## Sap25 (Histone deacetylase complex subunit SAP25), Mus musculus [Q1EHW4]

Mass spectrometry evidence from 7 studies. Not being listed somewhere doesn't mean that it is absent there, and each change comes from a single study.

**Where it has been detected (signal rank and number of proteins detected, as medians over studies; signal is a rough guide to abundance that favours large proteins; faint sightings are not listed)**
- embryonic stem cells | no. 4600 of 6700 (4 studies, 2500 to 5000)

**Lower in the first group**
- 24 h of epiblast-like cell induction vs untreated — mouse embryonic stem cells (E14TG2a) differentiated towards epiblast-like cells — 1.7× (n=4)
- 48 h vs 0 h — mouse embryonic stem cell-derived gastruloids — quantified only in 0 h (n=3)
- 72 h vs 0 h — mouse embryonic stem cell-derived gastruloids — quantified only in 0 h (n=3)
- 96 h vs 0 h — mouse embryonic stem cell-derived gastruloids — quantified only in 0 h (n=3)
- 120 h vs 0 h — mouse embryonic stem cell-derived gastruloids — quantified only in 0 h (n=3)
- early pachytene vs zygotene spermatocytes — sorted male germ cells from mouse testis — 1.8× (n=3)

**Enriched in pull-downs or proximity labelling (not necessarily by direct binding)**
- TET1 pull-down from wild-type cells vs Tet1 knockout cells — anti-TET1 ChIP-MS pull-downs from mouse embryonic stem cells grown in serum plus LIF — quantified only in wild type (n=3)